## Platelet-derived growth factor receptor beta (PDGFRB) in Homo sapiens (entries 1 to 212 of 424)

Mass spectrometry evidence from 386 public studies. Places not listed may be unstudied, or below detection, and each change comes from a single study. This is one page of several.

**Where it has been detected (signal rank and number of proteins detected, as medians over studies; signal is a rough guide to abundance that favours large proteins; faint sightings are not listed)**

• medulla oblongata — no. 200 of 2900 (1 study)
• high-grade glioma — no. 260 of 4600 (1 study)
• HFFF2 cells — no. 320 of 6700 (1 study)
• cultured adipocytes — no. 310 of 6000 (1 study)
• parietal cortex — no. 360 of 3700 (1 study)
• mesangial cells — no. 480 of 6800 (1 study)
• cardiac organoids — no. 480 of 6600 (1 study)
• synovial fibroblasts — no. 500 of 6000 (1 study)
• occipital cortex — no. 400 of 3800 (1 study)
• osteoblasts — no. 610 of 7100 (1 study)
• left ventricle myocardium — no. 390 of 2700 (1 study)
• cytotrophoblast progenitor cells — no. 410 of 2900 (1 study)
• RH36 cells — no. 510 of 4300 (1 study)
• bone marrow mesenchymal stromal cells — no. 540 of 4800 (2 studies, 530 to 560)
• ARPE-19 cells — no. 720 of 8300 (1 study)
• left atrium — no. 580 of 5300 (1 study)
• lymph node — no. 380 of 2000 (1 study)
• olfactory neuroepithelial cells — no. 510 of 2900 (1 study)
• temporal artery — no. 640 of 4200 (1 study)
• right ventricle myocardium — no. 510 of 2600 (1 study)
• HFFF-TERT fibroblasts (Homo sapiens with Human betaherpesvirus 5) — no. 800 of 6200 (1 study)
• adipose-derived stem cells — no. 570 of 3100 (1 study)
• skin fibroblasts — no. 680 of 4300 (8 studies, middle half 460 to 1200)
• RD cells — no. 750 of 5100 (1 study)
• foreskin fibroblasts — no. 570 of 3000 (3 studies, 470 to 1100)
• hTERT-BJ-5ta fibroblasts — no. 520 of 2300 (1 study)
• HFFF-TERT fibroblasts (Homo sapiens with Vaccinia virus) — no. 900 of 6900 (2 studies, 760 to 1000)
• bone marrow stromal cells — no. 620 of 2800 (2 studies, 500 to 740)
• HFFF-TERT fibroblasts — no. 990 of 6900 (2 studies, 720 to 1300)
• blood plasma — no. 330 of 740 (2 studies, 170 to 500)
• fibroblastic foci — no. 440 of 1300 (1 study)
• brain — no. 830 of 4500 (2 studies, 300 to 1400)
• urine — no. 480 of 1500 (7 studies, 200 to 870)
• muscle-tendon tissue — no. 690 of 3000 (1 study)
• cerebral organoids — no. 920 of 5400 (5 studies, 570 to 2700)
• hepatic stellate cells — no. 1000 of 6400 (1 study)
• mesenchymal stem cells — no. 1000 of 6300 (3 studies, 350 to 1200)
• nasal mucosa — no. 810 of 4000 (1 study)
• HFF-1 cells (Homo sapiens with Monkeypox virus) — no. 710 of 3000 (1 study)
• HSMM-C3 cells — no. 840 of 4100 (1 study)
• coronary artery smooth muscle cells — no. 780 of 3600 (2 studies, 650 to 910)
• kidney tubular epithelial cells — no. 1200 of 9200 (1 study)
• aortic valve — no. 830 of 3800 (1 study)
• occipital artery — no. 880 of 4200 (1 study)
• IMR-90 cells — no. 1200 of 7500 (1 study)
• OVCAR-8 cells — no. 1100 of 6000 (1 study)
• bone marrow mesenchymal progenitor cells — no. 810 of 3500 (1 study)
• mitral valve — no. 750 of 3000 (1 study)
• amniotic fluid — no. 590 of 1700 (2 studies, 470 to 710)
• colon — no. 970 of 4600 (4 studies, 400 to 2400)
• dermal fibroblasts — no. 1100 of 5300 (10 studies, middle half 810 to 1400)
• fibroblasts — no. 1200 of 6800 (5 studies, 540 to 2200)
• fibroblasts (Homo sapiens with Murine respirovirus) — no. 1300 of 7300 (1 study)
• HFF-1 cells — no. 1000 of 4700 (4 studies, 580 to 1900)
• brown adipocytes — no. 830 of 3100 (1 study)
• HFF cells infected with parasites (Toxoplasma gondii with Homo sapiens) — no. 950 of 4000 (1 study)
• colon submucosa/wall — no. 830 of 3000 (1 study)
• soleus muscle — no. 1200 of 5800 (1 study)
• cancer-associated fibroblasts — no. 1300 of 6700 (2 studies, 610 to 1900)
• lentoid bodies — no. 1400 of 8700 (1 study)
• HFFF-TERT fibroblasts (Homo sapiens with human cytomegalovirus) — no. 1200 of 5800 (1 study)
• meningioma — no. 740 of 2100 (1 study)
• thoracic aorta — no. 1300 of 6800 (1 study)
• Hs 578T cells — no. 1200 of 5800 (1 study)
• tonsil — no. 760 of 2200 (1 study)
• glomeruli — no. 1000 of 3800 (2 studies, 640 to 1400)
• glomerulus — no. 700 of 1800 (4 studies, 490 to 1200)
• gingival fibroblasts (Homo sapiens with Human alphaherpesvirus 1) — no. 1200 of 5200 (1 study)
• fibroblasts (Homo sapiens with Human betaherpesvirus 5) — no. 1400 of 6900 (1 study)
• NB4 cells — no. 1300 of 6000 (1 study)
• 1BR3-hTERT cells — no. 1400 of 7400 (1 study)
• SGBS preadipocytes — no. 850 of 2600 (1 study)
• mature scar — no. 630 of 1400 (1 study)
• RS4;11 cells — no. 1300 of 5800 (1 study)
• thyroid — no. 780 of 2000 (2 studies, 700 to 860)
• iPSC-derived cardioids — no. 1200 of 4600 (1 study)
• bile duct — no. 1200 of 4600 (1 study)
• TIG-3 cells — no. 1400 of 6700 (1 study)
• iPSC-derived myoblasts — no. 1300 of 5700 (1 study)
• 2-cell embryo — no. 1400 of 6100 (1 study)
• seminal vesicle — no. 770 of 1800 (1 study)
• meninges — no. 950 of 2800 (2 studies, 630 to 1300)
• bone marrow stromal stem cells — no. 1100 of 3700 (1 study)
• MRC-5 cells — no. 1100 of 3600 (2 studies, 770 to 1400)
• meibomian gland carcinoma cells — no. 1100 of 3800 (1 study)
• bone marrow mesenchymal stem cells — no. 1200 of 4000 (3 studies, 950 to 1800)
• germinal vesicle oocytes — no. 1500 of 6000 (1 study)
• carotid artery — no. 880 of 2200 (1 study)
• RPE1 cells — no. 1300 of 4600 (3 studies, 540 to 3600)
• pericytes — no. 1600 of 6500 (1 study)
• MRC-5 cells (Homo sapiens with Simian adenovirus Y25 with Severe acute respiratory syndrome coronavirus 2) — no. 1500 of 5900 (1 study)
• cardiac fibroblasts — no. 1200 of 3900 (1 study)
• colon mucosa — no. 1200 of 3700 (2 studies, 560 to 1900)
• ovary — no. 1200 of 3600 (2 studies, 910 to 1500)
• pancreatic tumor — no. 1400 of 5100 (4 studies, 790 to 1700)
• subcutaneous adipose tissue — no. 1300 of 3900 (3 studies, 630 to 2900)
• HFF-1 cells (Homo sapiens with Human betaherpesvirus 5) — no. 1400 of 5100 (1 study)
• lung alveoli — no. 830 of 1700 (1 study)
• liver — no. 1400 of 5000 (6 studies, 1100 to 4000)
• pericytes (Homo sapiens with Human immunodeficiency virus 1 with Severe acute respiratory syndrome coronavirus 2) — no. 1600 of 6500 (1 study)
• Kasumi-1 cells — no. 1600 of 5900 (1 study)
• pericytes (Homo sapiens with Severe acute respiratory syndrome coronavirus 2) — no. 1700 of 6500 (1 study)
• adrenal gland — no. 1600 of 6300 (3 studies, 1400 to 4100)
• visceral adipose tissue — no. 990 of 2300 (3 studies, 850 to 1100)
• skeletal muscle myotubes — no. 1200 of 3400 (2 studies, 930 to 1500)
• pancreatic stroma — no. 1500 of 5300 (1 study)
• cerebrospinal fluid — no. 760 of 1300 (6 studies, 600 to 930)
• BJ-5ta cells — no. 1700 of 6400 (1 study)
• Tig120 fibroblasts — no. 1300 of 3500 (1 study)
• synovial membrane — no. 1800 of 7000 (1 study)
• SK-N-BE(2) cells — no. 1800 of 6600 (2 studies, 1500 to 2000)
• adipocytes — no. 1200 of 3000 (1 study)
• cardiac microtissue — no. 1300 of 3300 (1 study)
• melanoma — no. 1800 of 6100 (2 studies, 860 to 2600)
• pancreatic tumor stroma — no. 1000 of 1900 (1 study)
• dermis — no. 1200 of 2500 (2 studies, 930 to 1400)
• valve interstitial cells — no. 2100 of 7600 (1 study)
• appendix — no. 1100 of 2000 (1 study)
• lung tumor — no. 1600 of 4700 (3 studies, 1400 to 4800)
• dental pulp stem cells — no. 1600 of 4400 (1 study)
• myoblasts — no. 1400 of 3400 (1 study)
• testis — no. 1100 of 2000 (1 study)
• kidney cortex — no. 1900 of 6200 (1 study)
• right atrium — no. 1800 of 5200 (2 studies, 650 to 2900)
• skin — no. 1600 of 4200 (6 studies, 700 to 3000)
• astrocytes (Homo sapiens with Human immunodeficiency virus 1 with Severe acute respiratory syndrome coronavirus 2) — no. 1800 of 5600 (1 study)
• anus — no. 1300 of 2600 (1 study)
• 3D bone model — no. 1400 of 3300 (1 study)
• astrocytes (Homo sapiens with Severe acute respiratory syndrome coronavirus 2) — no. 1900 of 5600 (1 study)
• kidney organoids — no. 1700 of 4200 (1 study)
• placenta — no. 1300 of 2500 (1 study)
• HL-60 cells — no. 2000 of 5700 (1 study)
• iPSC-derived retinal pigment epithelium — no. 2300 of 7600 (1 study)
• liver spheroids — no. 2000 of 5900 (1 study)
• SK-N-SH cells — no. 1500 of 3300 (1 study)
• olfactory bulb — no. 1400 of 2700 (1 study)
• astrocytes — no. 2000 of 5600 (1 study)
• lung — no. 2000 of 5800 (5 studies, 1000 to 4300)
• kidney — no. 1800 of 4500 (3 studies, 1700 to 2600)
• LS1034 cells — no. 2400 of 7900 (1 study)
• left ventricle — no. 2100 of 5600 (4 studies, 680 to 4800)
• infrarenal aorta — no. 1300 of 2300 (1 study)
• breast — no. 1900 of 5000 (2 studies, 1600 to 2200)
• heart — no. 1200 of 2000 (1 study)
• olfactory mucosa — no. 1600 of 3300 (1 study)
• midbrain organoids — no. 2300 of 6300 (1 study)
• carotid atherosclerotic plaque — no. 1900 of 4400 (1 study)
• iPSC-derived podocytes — no. 1700 of 3400 (1 study)
• HFE145 cells — no. 1400 of 2400 (1 study)
• PNT1A cells — no. 2200 of 5300 (1 study)
• right atrial appendage — no. 1900 of 3900 (1 study)
• HFFF2 cells (Homo sapiens with Human betaherpesvirus 5) — no. 2500 of 6800 (1 study)
• HMC3 cells — no. 2700 of 8100 (2 studies, 2000 to 3300)
• iPSC-derived astrocytes — no. 2500 of 6900 (2 studies, 1400 to 3600)
• glioblastoma — no. 2700 of 8300 (2 studies, 2100 to 3300)
• stem cell-derived cardiomyocyte aggregates — no. 1900 of 4000 (1 study)
• sonicate fluid — no. 1600 of 2700 (1 study)
• exocrine pancreas parenchyma — no. 2300 of 5900 (1 study)
• myoblasts (Homo sapiens with Zika virus) — no. 1700 of 3300 (1 study)
• prostate — no. 1500 of 2500 (1 study)
• neuroblastoma cells — no. 1900 of 3800 (1 study)
• U-87 MG cells — no. 1600 of 2700 (2 studies, 1200 to 2000)
• NCH82 cells — no. 1600 of 2600 (1 study)
• myotubes — no. 1900 of 3700 (2 studies, 1300 to 2500)
• endometrium — no. 2000 of 4000 (1 study)
• myospheres — no. 1600 of 2500 (1 study)
• retinal pigment epithelium — no. 2700 of 7100 (1 study)
• pleura — no. 2400 of 5500 (1 study)
• LX-2 cells — no. 2800 of 7300 (2 studies, 1800 to 3800)
• SH-SY5Y cells — no. 2800 of 7500 (12 studies, middle half 1500 to 4200)
• SF188 cells — no. 1700 of 2800 (1 study)
• femoral artery — no. 2000 of 3600 (1 study)
• MAST109 cells — no. 3200 of 8700 (1 study)
• SCC13 cells — no. 2200 of 4400 (1 study)
• pancreatic neuroendocrine neoplasm — no. 2800 of 7000 (1 study)
• SK-N-SH cells (Homo sapiens with West Nile virus) — no. 1900 of 3200 (1 study)
• embryoid bodies — no. 2300 of 4700 (1 study)
• ERα-CALUX cells — no. 2400 of 4700 (1 study)
• SK-N-SH cells (Homo sapiens with Japanese encephalitis virus) — no. 1900 of 3200 (1 study)
• Mast97 cells — no. 3200 of 8700 (1 study)
• SK-N-BE(2) cells (Homo sapiens with Human alphaherpesvirus 3) — no. 2600 of 5600 (1 study)
• GAMG cells — no. 2900 of 7000 (2 studies, 1500 to 4300)
• KCNR cells — no. 3300 of 8700 (1 study)
• H4 cells — no. 2500 of 5100 (1 study)
• KGN cells — no. 2400 of 4600 (2 studies, 1400 to 3400)
• breast tumor — no. 2500 of 4900 (3 studies, 1600 to 3000)
• craniopharyngioma — no. 2600 of 5300 (1 study)
• U2OS cells — no. 2900 of 6500 (14 studies, middle half 1900 to 4000)
• choroid plexus organoids — no. 2900 of 6300 (1 study)
• heart left ventricle — no. 3000 of 6800 (2 studies, 3000 to 3100)
• hTERT RPE-1 cells — no. 3100 of 7100 (1 study)
• iPSC-derived cardiomyocytes — no. 3000 of 6500 (1 study)
• luminal progenitor cells — no. 2900 of 5800 (1 study)
• skull — no. 2200 of 3300 (1 study)
• aortic smooth muscle cells — no. 2800 of 5300 (1 study)
• iPSC-derived neural cells — no. 3500 of 8300 (1 study)
• prefrontal cortex — no. 3600 of 8500 (1 study)
• paraganglioma — no. 2300 of 3500 (1 study)
• MDA-MB-231 cells — no. 3000 of 5900 (3 studies, 2800 to 5800)
• iPSC-derived cardiac cells — no. 3300 of 6800 (1 study)
• kidney tubulointerstitium — no. 3300 of 6800 (1 study)
• pancreas — no. 3000 of 5500 (2 studies, 2100 to 3900)
• thyroid gland — no. 2600 of 4100 (2 studies)
• tumor — no. 3200 of 6200 (1 study)
• interventricular septum — no. 3000 of 5400 (1 study)
• iPSC-derived endothelial cells — no. 3400 of 6700 (1 study)
• cholangiocytes — no. 3600 of 7500 (1 study)
• ovarian tumor — no. 3600 of 7300 (3 studies, 1400 to 4500)
• myocardium — no. 3300 of 6000 (1 study)
• CD8+ CAR-T cells — no. 3400 of 6400 (1 study)
• pancreatic cancer cells — no. 2700 of 4000 (1 study)
• liver sinusoidal endothelial cells — no. 3700 of 6800 (1 study)